## Oryctolagus cuniculus KHDRBS1 (KH RNA binding domain containing, signal transduction associated 1)

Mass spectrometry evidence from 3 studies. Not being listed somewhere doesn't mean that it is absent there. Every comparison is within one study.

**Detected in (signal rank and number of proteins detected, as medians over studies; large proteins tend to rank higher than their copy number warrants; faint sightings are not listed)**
liver: rank 360 of 1100 (1 study)
liver (Oryctolagus cuniculus with Rabbit haemorrhagic disease virus): rank 630 of 1200 (1 study)
heart left ventricle: rank 1600 of 4300 (1 study)

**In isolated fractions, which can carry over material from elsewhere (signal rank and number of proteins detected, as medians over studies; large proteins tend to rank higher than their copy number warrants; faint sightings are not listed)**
brain, extracellular vesicles: rank 450 of 1600 (1 study)